== Cricetulus griseus I79_019497, Sorting nexin-12 ==

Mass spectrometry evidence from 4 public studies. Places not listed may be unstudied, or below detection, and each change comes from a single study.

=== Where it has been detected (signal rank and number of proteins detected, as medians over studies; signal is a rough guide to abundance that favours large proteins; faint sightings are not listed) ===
CHO-K1 cells — no. 1400 of 4400 (3 studies, 1200 to 1500)
CHO-K1GS cells — no. 3000 of 4700 (1 study)

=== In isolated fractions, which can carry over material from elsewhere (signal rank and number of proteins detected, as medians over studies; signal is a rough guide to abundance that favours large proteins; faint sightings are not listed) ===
CHO cells, subcellular fractions pooled — no. 990 of 4600 (1 study)